## ddx39aa (RNA helicase) in Danio rerio

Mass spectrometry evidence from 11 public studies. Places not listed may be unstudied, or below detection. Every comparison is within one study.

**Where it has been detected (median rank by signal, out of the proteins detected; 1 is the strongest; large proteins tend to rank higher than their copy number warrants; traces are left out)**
  PAC2 cells	rank 88 of 6400 (1 study)
  testis	rank 120 of 1100 (1 study)
  larval trunk	rank 780 of 5700 (1 study)
  endothelial cells	rank 570 of 2000 (1 study)
  embryo	rank 780 of 2200 (2 studies, 320 to 1200)
  heart atrium	rank 530 of 830 (1 study)
  eye	rank 780 of 1700 (2 studies, 360 to 1200)
  atrium	rank 1900 of 5300 (1 study)
  liver	rank 2100 of 5200 (1 study)
  ventricle	rank 2100 of 5000 (1 study)